== Homo sapiens GINS4, DNA replication complex GINS protein SLD5 [Q9BRT9] (entries 1 to 224 of 448) ==

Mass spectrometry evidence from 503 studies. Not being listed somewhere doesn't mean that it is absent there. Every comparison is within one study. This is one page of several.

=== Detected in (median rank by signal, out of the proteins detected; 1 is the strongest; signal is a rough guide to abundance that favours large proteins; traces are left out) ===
  MEL202 R625G-DEG cells; no. 1500 of 7900 (1 study)
  embryoid bodies; no. 1600 of 7200 (1 study)
  Hs 578T cells; no. 1400 of 5500 (1 study)
  1321N1 cells; no. 2200 of 11000 (1 study)
  neural progenitor cells; no. 1900 of 7300 (3 studies, 1600 to 3400)
  MEG-01 cells; no. 2000 of 7400 (1 study)
  MO3.13 cells; no. 1300 of 3200 (1 study)
  AC16 cells (Homo sapiens with Severe acute respiratory syndrome coronavirus 2); no. 1600 of 4400 (1 study)
  QBI-293 cells; no. 2000 of 7000 (1 study)
  MOLT-4 cells; no. 1800 of 5600 (2 studies, 1700 to 2000)
  JJN-3 cells; no. 2300 of 8400 (1 study)
  induced pluripotent stem cells; no. 2200 of 7800 (13 studies, middle half 2100 to 2900)
  lymphoma cell lines; no. 2400 of 9100 (1 study)
  IGROV1 cells; no. 1800 of 5200 (1 study)
  U2OS cells; no. 2100 of 6500 (14 studies, middle half 1700 to 2600)
  HEK293T cells; no. 1900 of 5600 (40 studies, middle half 1300 to 2500)
  HUVEC-CS cells; no. 2000 of 5900 (1 study)
  ChiPS4 cells; no. 1600 of 3900 (1 study)
  PNT1A cells; no. 1900 of 5300 (1 study)
  Jurkat cells; no. 2200 of 6500 (15 studies, middle half 1800 to 2500)
  SK-MEL-28 cells; no. 2800 of 11000 (1 study)
  EBC-1 cells; no. 2300 of 7100 (1 study)
  A2780 cells; no. 2400 of 7300 (3 studies, 2300 to 2600)
  293T cells (Homo sapiens with Severe acute respiratory syndrome coronavirus 2); no. 2400 of 7600 (1 study)
  hESC-derived organoids; no. 2400 of 7200 (1 study)
  OV81.2 cells; no. 2400 of 7200 (1 study)
  293T cells; no. 2100 of 5400 (2 studies, 1700 to 2500)
  HCT-15 cells; no. 2200 of 5900 (2 studies, 1200 to 3200)
  ALL-SIL cells; no. 1600 of 3300 (1 study)
  BLM cells; no. 2500 of 7700 (1 study)
  Flp-In 293 cells; no. 2500 of 7700 (1 study)
  A431 cells; no. 2600 of 7900 (3 studies, 2200 to 4200)
  H9 embryonic stem cells; no. 2000 of 4600 (1 study)
  HAP1 cells; no. 2500 of 7100 (10 studies, middle half 2100 to 2800)
  iPSC-derived cardiomyocyte differentiation culture; no. 2000 of 4400 (1 study)
  T-ALL cells; no. 2600 of 7500 (1 study)
  JSQ-3 cells; no. 1700 of 3300 (1 study)
  ES-2 cells; no. 2100 of 4800 (1 study)
  astrocytes; no. 1500 of 2400 (1 study)
  Ramos cells; no. 2200 of 5500 (4 studies, 2000 to 2800)
  telencephalic organoids; no. 2300 of 5900 (1 study)
  SQ20B cells; no. 1700 of 3200 (1 study)
  MelJuSo cells; no. 2500 of 6700 (1 study)
  cancer cell lines; no. 2500 of 6900 (2 studies, 2300 to 2800)
  Caco-2 cells (Homo sapiens with Severe acute respiratory syndrome coronavirus 2); no. 2600 of 7400 (1 study)
  Huh7 xenograft tumor (Homo sapiens with Mus musculus); no. 2000 of 4400 (1 study)
  T-REx-293 cells; no. 2600 of 7100 (2 studies, 1900 to 3300)
  neuroblastoma cells; no. 1900 of 3800 (1 study)
  LS180 cells; no. 3200 of 11000 (1 study)
  SK-N-BE(2)-C cells; no. 2100 of 4700 (1 study)
  QH cells; no. 1900 of 3500 (1 study)
  U1 cells (Homo sapiens with Human immunodeficiency virus 1); no. 2500 of 6400 (1 study)
  BeWo b30 cells; no. 1800 of 3400 (1 study)
  stem cell-derived cerebral organoids; no. 2400 of 5600 (1 study)
  OE33 cells; no. 2100 of 4600 (2 studies, 2000 to 2200)
  A549 cells (Homo sapiens with Simian adenovirus Y25 with Severe acute respiratory syndrome coronavirus 2); no. 2500 of 6400 (1 study)
  A549 cells (Homo sapiens with Severe acute respiratory syndrome coronavirus 2); no. 2500 of 6000 (2 studies, 2300 to 2600)
  SK-OV-3 cells; no. 2100 of 4400 (2 studies)
  MDA-MB-468 cells; no. 2600 of 6700 (3 studies, 2600 to 3600)
  SK-N-BE(2) cells (Homo sapiens with Human alphaherpesvirus 3); no. 2400 of 5600 (1 study)
  NCI-H1975 cells; no. 2900 of 7900 (1 study)
  HEK293 cells; no. 2500 of 6000 (42 studies, middle half 2000 to 3300)
  Huh7 cells (Homo sapiens with SARS coronavirus); no. 2600 of 6500 (1 study)
  A549 cells (Homo sapiens with Influenza B virus); no. 2400 of 5300 (1 study)
  RKO cells; no. 2700 of 7000 (5 studies, 2600 to 4400)
  AC16 cells; no. 2600 of 6500 (2 studies, 2500 to 2800)
  SNU-C5 cells (Homo sapiens with Escherichia coli); no. 3100 of 9100 (1 study)
  teratoma; no. 1900 of 3400 (1 study)
  colon cancer cells; no. 2600 of 6100 (1 study)
  UM-UC-3 cells; no. 2100 of 4100 (2 studies, 1600 to 2700)
  A1847 cells; no. 2200 of 4400 (1 study)
  HMEC-1 cells; no. 1900 of 3300 (1 study)
  SU-DIPGXIII cells; no. 1700 of 2600 (1 study)
  SNU-C5 cells; no. 3000 of 8000 (1 study)
  iPSC-derived podocytes; no. 2000 of 3400 (1 study)
  pluripotent stem cells; no. 2500 of 5600 (1 study)
  JHOC-5 cells; no. 2800 of 6900 (2 studies, 2000 to 3600)
  VL-17A cells; no. 2700 of 6100 (1 study)
  EA.hy926 cells; no. 3000 of 7900 (2 studies, 2800 to 3200)
  A549-ACE2 cells (Homo sapiens with Severe acute respiratory syndrome coronavirus 2); no. 2600 of 5700 (3 studies, 1800 to 3100)
  KG-1 cells; no. 2700 of 6000 (1 study)
  A549 cells; no. 2900 of 7100 (20 studies, middle half 2500 to 3100)
  22Rv1 cells; no. 2600 of 5600 (6 studies, 1100 to 3100)
  1BR3-hTERT cells; no. 3000 of 7400 (1 study)
  MIA PaCa-2 cells; no. 2700 of 6100 (8 studies, middle half 2500 to 2900)
  HEK293 Flp-In cells; no. 3200 of 8400 (1 study)
  DU145 cells; no. 2700 of 6200 (2 studies, 2700 to 2800)
  RPE-1 cells; no. 2300 of 4600 (1 study)
  mobilized peripheral blood CD34+ cells; no. 3200 of 8300 (1 study)
  HK-2 cells (Homo sapiens with Severe acute respiratory syndrome coronavirus 2); no. 2300 of 4300 (1 study)
  IMR-90 cells; no. 3000 of 7500 (1 study)
  OCI-Ly1 cells; no. 3100 of 7900 (1 study)
  RS4;11 cells; no. 2700 of 5800 (1 study)
  embryonic stem cells; no. 3000 of 7200 (5 studies, 2400 to 4400)
  SK-MEL-147 cells; no. 3200 of 8000 (1 study)
  OCI-AML3 cells; no. 2600 of 5200 (2 studies, 1800 to 3400)
  colorectal cancer organoids; no. 2800 of 6200 (1 study)
  TEX cells; no. 3000 of 6800 (1 study)
  A549-ACE2 cells; no. 2700 of 5700 (3 studies, 1700 to 3100)
  Caco-2 cells; no. 3000 of 7100 (2 studies, 2600 to 3500)
  Expi293F cells; no. 2100 of 3400 (1 study)
  LN-229 cells; no. 1900 of 2900 (1 study)
  GSC456 glioblastoma stem cells; no. 3000 of 7000 (1 study)
  A549-ACE2 cells (Homo sapiens with Severe acute respiratory syndrome-related coronavirus); no. 2800 of 5700 (1 study)
  SNU-423 cells; no. 3000 of 6600 (1 study)
  naive pluripotent stem cells; no. 2400 of 4300 (1 study)
  JeKo-1 cells; no. 2800 of 5500 (1 study)
  OPM-2 cells; no. 3400 of 8100 (1 study)
  Huh7 cells (Homo sapiens with Severe acute respiratory syndrome coronavirus 2); no. 3300 of 7600 (1 study)
  KARPAS-45 cells; no. 2200 of 3400 (1 study)
  iPSC-derived midbrain progenitor cells; no. 3100 of 6700 (1 study)
  MD55A3 cells; no. 3300 of 7700 (1 study)
  SK-MEL-2 cells; no. 3000 of 6600 (1 study)
  prostate cancer cells; no. 3400 of 8400 (2 studies, 2600 to 4300)
  HGEK-16 gingival keratinocytes (Homo sapiens with Aggregatibacter aphrophilus with Aggregatibacter actinomycetemcomitans); no. 2200 of 3300 (1 study)
  giant cell tumor of bone cells; no. 3200 of 7000 (1 study)
  melanoma cells; no. 3300 of 7400 (1 study)
  MDA-MB-415 cells; no. 2400 of 4000 (1 study)
  HPB-ALL cells; no. 2200 of 3200 (1 study)
  OCI-AML2 cells; no. 2800 of 5200 (2 studies, 2300 to 3200)
  THP-1 cells; no. 2900 of 5900 (8 studies, middle half 2600 to 3300)
  KBM-7 cells; no. 3300 of 7500 (1 study)
  LP-1 cells; no. 3500 of 8100 (1 study)
  SK-N-BE(2) cells; no. 3100 of 6600 (2 studies, 2400 to 3800)
  HGEK-16 gingival keratinocytes (Homo sapiens with Aggregatibacter actinomycetemcomitans); no. 2200 of 3300 (1 study)
  Huh7 cells; no. 3400 of 7600 (7 studies, 2800 to 4600)
  double-positive cells; no. 2900 of 5800 (1 study)
  MCF-7 cells; no. 3100 of 6400 (15 studies, middle half 2800 to 3600)
  neural stem cells; no. 3600 of 8400 (2 studies, 3100 to 4000)
  HCT116 cells; no. 3100 of 6500 (18 studies, middle half 2800 to 4000)
  A549-hACE2 cells (Homo sapiens with Severe acute respiratory syndrome coronavirus 2); no. 3200 of 6700 (1 study)
  OECM-1 cells; no. 3200 of 6700 (1 study)
  glioblastoma cells; no. 2900 of 5400 (2 studies, 2200 to 3500)
  AMO-1 cells; no. 2500 of 3900 (2 studies, 1300 to 3600)
  ECRF24 cells; no. 2300 of 3300 (1 study)
  2102Ep cells; no. 2200 of 3200 (1 study)
  H441 cells; no. 3500 of 7700 (2 studies, 2900 to 4100)
  PEER cells; no. 2300 of 3400 (1 study)
  jejunal enteroids; no. 3200 of 6700 (1 study)
  P12-ICHIKAWA cells; no. 2300 of 3300 (1 study)
  KG-1a cells; no. 3100 of 6000 (1 study)
  LM2 cells; no. 3400 of 7400 (1 study)
  SKOV3-IP1 cells; no. 3200 of 6300 (1 study)
  OVCAR-8 cells; no. 3200 of 6300 (2 studies, 3100 to 3300)
  CCRF-CEM cells; no. 2400 of 3600 (1 study)
  AML cells; no. 3200 of 6200 (2 studies, 2800 to 3500)
  ovarian clear cell carcinoma cells; no. 3100 of 6100 (1 study)
  A549 cells (Homo sapiens with Influenza A virus); no. 3400 of 7100 (4 studies, 2600 to 5200)
  H460 cells; no. 3300 of 6500 (1 study)
  NT2-D1 cells; no. 2800 of 4800 (1 study)
  K562 cells; no. 3100 of 6000 (20 studies, middle half 2700 to 3700)
  ERα-CALUX cells; no. 2800 of 4700 (1 study)
  U937 cells; no. 3000 of 5400 (4 studies, 2000 to 3100)
  HaCaT cells; no. 3700 of 8400 (3 studies, 2600 to 4000)
  A549-hACE2 cells; no. 3300 of 6700 (1 study)
  ACHN cells; no. 2400 of 3400 (1 study)
  SW480 cells; no. 3600 of 7900 (5 studies, 2300 to 4900)
  EGI-1 cells; no. 3100 of 5800 (1 study)
  Huh7 cells (Homo sapiens with MERS coronavirus); no. 3400 of 6900 (1 study)
  osteosarcoma cells; no. 3500 of 7100 (1 study)
  H1299 cells; no. 3500 of 7300 (3 studies, 2300 to 3700)
  T47D cells; no. 2900 of 4800 (3 studies, 1700 to 3100)
  DLD-1 cells; no. 2800 of 4600 (7 studies, 1600 to 4100)
  LNCaP AI cells; no. 3400 of 6700 (1 study)
  MDA-MB-231 cells; no. 3200 of 5900 (13 studies, middle half 2800 to 3900)
  PC-3 cells; no. 3600 of 7500 (4 studies, 2400 to 5000)
  cervical squamous cell carcinoma cells; no. 3300 of 6300 (1 study)
  iPSC-derived neuronal cells; no. 3600 of 7600 (1 study)
  luminal progenitor cells; no. 3200 of 5800 (1 study)
  SIG-M5 cells; no. 3200 of 5800 (1 study)
  MV4-11 cells; no. 3400 of 6700 (5 studies, 2700 to 3800)
  NALM-6 cells; no. 3800 of 8100 (1 study)
  NIH:OVCAR-3 cells; no. 3000 of 4900 (1 study)
  PL-21 cells; no. 3200 of 5700 (1 study)
  cerebral organoids; no. 3100 of 5400 (3 studies, 2400 to 3500)
  fibroblasts; no. 3700 of 7300 (3 studies, 3600 to 4200)
  fibroblasts (Homo sapiens with Murine respirovirus); no. 3700 of 7300 (1 study)
  KYSE-270 cells; no. 3900 of 8300 (1 study)
  SH-SY5Y cells; no. 3700 of 7500 (11 studies, middle half 3000 to 4500)
  LPS141 cells; no. 3500 of 6600 (1 study)
  SaOS-2 cells; no. 3600 of 7000 (1 study)
  U-87 MG cells; no. 3900 of 7900 (2 studies, 3700 to 4100)
  mammary xenograft tumor (Homo sapiens with Mus musculus); no. 4000 of 8100 (1 study)
  A375 cells; no. 3500 of 6200 (10 studies, middle half 2900 to 4500)
  LS1034 cells; no. 3900 of 7900 (1 study)
  brain microvascular endothelial cells; no. 3500 of 6300 (2 studies, 3100 to 3900)
  HL-60 cells; no. 3400 of 5700 (3 studies, 2800 to 3900)
  MOLM-13 cells; no. 3100 of 4800 (4 studies, 1200 to 3700)
  SUM159PT cells; no. 3300 of 5500 (3 studies, 3000 to 3300)
  Merkel cell carcinoma xenograft tumor (Homo sapiens with Mus musculus); no. 4600 of 11000 (1 study)
  Mast97 cells; no. 4200 of 8700 (1 study)
  Burkitt lymphoma tumor; no. 3100 of 4900 (1 study)
  HEL92.1.7 cells; no. 3400 of 5800 (1 study)
  BJ-5ta cells; no. 3600 of 6400 (1 study)
  foreskin fibroblasts; no. 3800 of 7200 (1 study)
  Flp-In T-REx 293 cells; no. 4100 of 8300 (1 study)
  GAMG cells; no. 3800 of 7000 (2 studies, 3400 to 4100)
  MAST109 cells; no. 4200 of 8700 (1 study)
  KCNR cells; no. 4200 of 8700 (1 study)
  TIG-3 cells; no. 3700 of 6700 (1 study)
  143B cells; no. 3100 of 4500 (1 study)
  cancer-associated fibroblasts; no. 3600 of 6400 (1 study)
  WM239A cells; no. 3900 of 7200 (1 study)
  MM.1S cells; no. 3800 of 6800 (5 studies, 2500 to 5400)
  HepG2 cells; no. 4000 of 7700 (13 studies, middle half 3500 to 4400)
  RC-K8 cells; no. 4000 of 7800 (1 study)
  PLB-985 cells; no. 3500 of 5900 (1 study)
  UT-7 cells; no. 3500 of 5900 (1 study)
  SKM-1 cells; no. 3500 of 6000 (1 study)
  fibroblasts (Homo sapiens with Human betaherpesvirus 5); no. 3800 of 6900 (1 study)
  A673 cells; no. 3700 of 6300 (1 study)
  cultured breast cell line; no. 3900 of 6900 (1 study)
  leukemic stem/progenitor cells; no. 4100 of 7800 (1 study)
  SD-1 cells; no. 3500 of 5700 (1 study)
  LNCaP cells; no. 3800 of 6600 (3 studies, 3200 to 4100)
  HEK293T cells (Homo sapiens with Severe acute respiratory syndrome coronavirus 2); no. 3400 of 5200 (1 study)
  colon organoids; no. 4100 of 7500 (1 study)
  CaOV3 cells; no. 3400 of 5000 (1 study)
  OCI-AML5 cells; no. 3600 of 5900 (1 study)
  bone marrow mesenchymal stem cells; no. 4000 of 7100 (1 study)
  SEM cells; no. 4300 of 8100 (1 study)
  gastric cancer cell lines; no. 4100 of 7500 (1 study)
  Kasumi-1 cells; no. 3400 of 5200 (2 studies, 2800 to 4000)
  HT-29 cells; no. 4400 of 8300 (4 studies, 3300 to 5700)